# Canis lupus GSR Glutathione-disulfide reductase

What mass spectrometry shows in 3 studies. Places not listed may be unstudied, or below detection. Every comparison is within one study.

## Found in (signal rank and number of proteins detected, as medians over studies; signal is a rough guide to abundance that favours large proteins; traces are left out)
endothelial colony-forming cells | rank 1600 of 7200 (1 study)
MDCK cells (Canis lupus familiaris with Influenza A virus) | rank 860 of 1300 (1 study)
SI-6 cells (Canis lupus familiaris with Influenza A virus) | rank 880 of 1300 (1 study)

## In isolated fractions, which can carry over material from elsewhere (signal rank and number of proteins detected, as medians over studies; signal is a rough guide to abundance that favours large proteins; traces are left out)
ileum, mucus | rank 810 of 3100 (1 study)
jejunum, mucus | rank 900 of 3500 (1 study)
duodenum, mucus | rank 990 of 3300 (1 study)